## Stomatin (Stom), Rattus norvegicus

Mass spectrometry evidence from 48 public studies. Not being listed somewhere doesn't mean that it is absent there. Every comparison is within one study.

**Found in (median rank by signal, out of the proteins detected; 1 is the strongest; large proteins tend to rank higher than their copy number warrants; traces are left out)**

- blood | no. 10 of 1400 (1 study)
- NR8383 cells | no. 150 of 6000 (1 study)
- Sertoli cells | no. 190 of 4400 (1 study)
- biotube graft | no. 120 of 1600 (1 study)
- spermatocytes | no. 230 of 4300 (1 study)
- spermatids | no. 380 of 4200 (1 study)
- lung | no. 720 of 7600 (2 studies, 700 to 730)
- testis | no. 640 of 4400 (2 studies, 380 to 900)
- thymus | no. 1300 of 3800 (1 study)
- right atrium | no. 1700 of 5700 (1 study)
- bone marrow mesenchymal stromal cells | no. 1900 of 7300 (1 study)
- prostate | no. 1400 of 3900 (1 study)
- left atrium | no. 1800 of 5600 (1 study)
- cardiomyocyte-neuron co-culture | no. 1200 of 2500 (1 study)
- cardiac fibroblasts | no. 1300 of 2800 (1 study)
- left ventricle | no. 1900 of 5400 (1 study)
- kidney | no. 2300 of 6500 (2 studies, 2000 to 2600)
- cardiomyocytes | no. 1800 of 4000 (3 studies, 1400 to 2700)
- astrocytes | no. 1800 of 3700 (1 study)
- cerebral cortex | no. 1900 of 3900 (1 study)
- spinal cord | no. 2700 of 6900 (2 studies, 980 to 4400)
- glomerulus | no. 2600 of 6200 (1 study)
- right ventricle | no. 2400 of 5300 (1 study)
- heart left ventricle | no. 2000 of 3600 (2 studies, 1600 to 2400)
- kidney tubules | no. 2600 of 5900 (1 study)
- cultured neuronal cells | no. 2700 of 6300 (1 study)
- oligodendrocyte precursor cells | no. 2100 of 3400 (1 study)
- liver | no. 2200 of 3900 (4 studies, 1600 to 3300)
- atrial cardiomyocytes | no. 2400 of 4400 (1 study)
- skeletal muscle | no. 2100 of 3400 (1 study)
- submandibular gland | no. 2600 of 4700 (1 study)
- heart | no. 2700 of 4600 (5 studies, 1700 to 3700)
- primitive heart tube | no. 3300 of 7100 (1 study)
- heart primordium | no. 3500 of 7200 (1 study)
- neurointermediate lobe of pituitary | no. 3600 of 7400 (2 studies)

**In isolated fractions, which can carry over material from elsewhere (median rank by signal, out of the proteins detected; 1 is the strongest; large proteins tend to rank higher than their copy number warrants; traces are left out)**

- cardiomyocytes, membranes and myofilaments | no. 270 of 1500 (1 study)
- right ventricle, mitochondria | no. 440 of 2500 (1 study)
- liver, microsomes | no. 1200 of 5400 (1 study)
- L6 myoblasts, membranes | no. 1500 of 6200 (1 study)

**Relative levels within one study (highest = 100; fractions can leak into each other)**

- testis 100, lung 52, skeletal muscle 10, kidney 9
- microvascular fragment spheroids 100, angiotumoroids 23, tumor cell spheroids 13

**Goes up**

- MCAO with 7 days reperfusion vs sham — right cerebral cortex of adult rats — 2.8-fold (n=4)
- 4 h after 13.5 min ischemia-reperfusion vs early time point, without preconditioning — left ventricular myocardium of adult male Sprague-Dawley rats — 1.8-fold (n=8)
- NHE6 knockout vs wild type — hippocampus of 8.5-month-old male rats — 1.5-fold (n=7)
- 3 h after oleic acid vs before treatment — lung tissue of rats — 1.9-fold (n=3)
- Tbx18 transduction vs GFP transduction — neonatal rat ventricular myocytes in culture — 2.3-fold (n=5)
- cryoapplication spinal cord injury site vs intact (15 h) — spinal cord of adult Sprague-Dawley rats — 2.9-fold (n=2)

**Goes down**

- angiotumoroid (tumor cells plus microvascular fragments) vs microvascular fragment spheroid — angiotumoroids of primary rat breast tumor cells co-cultured with adipose-derived microvascular fragments in low-attachment culture vs spheroids of rat adipose-derived microvascular fragments grown in low-attachment culture — 4.4-fold (n=4)
- ischemic preconditioning vs no preconditioning, 4 h after reperfusion from 13.5 min ischemia — left ventricular myocardium of adult male Sprague-Dawley rats — 1.8-fold (n=8)
- 1 day of differentiation vs undifferentiated myoblasts — membrane-enriched fraction of rat L6 myoblast cell line differentiated into myotubes — 1.6-fold (n=3)
- 3 days of differentiation vs undifferentiated myoblasts — membrane-enriched fraction of rat L6 myoblast cell line differentiated into myotubes — 1.9-fold (n=3)
- 7-day myotubes vs undifferentiated myoblasts — membrane-enriched fraction of rat L6 myoblast cell line differentiated into myotubes — 2.1-fold (n=3)

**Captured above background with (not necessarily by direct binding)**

- PDE2A2-mCherry pull-down vs mCherry alone — RFP-Trap pull-downs from neonatal rat ventricular myocytes — quantified only in PDE2A2 bait (n=3)
- PDE3A1-mCherry pull-down vs mCherry alone — RFP-Trap pull-downs from neonatal rat ventricular myocytes — quantified only in PDE3A1 bait (n=3)

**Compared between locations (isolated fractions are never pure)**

- C6 glioma cells vs astrocytes — Rattus norvegicus — quantified only in Astrocytes alone (n=11)
- defect callus with scaffold vs contralateral bone, diabetic rats, 21 days — femoral bone tissue of rats — 2.2-fold lower (n=4)
- lung vs kidney — Rattus norvegicus — 5.2-fold higher (n=4)
- testis vs kidney — Rattus norvegicus — 11-fold higher (n=4)
- testis vs liver — Rattus norvegicus — 4-fold higher (n=3)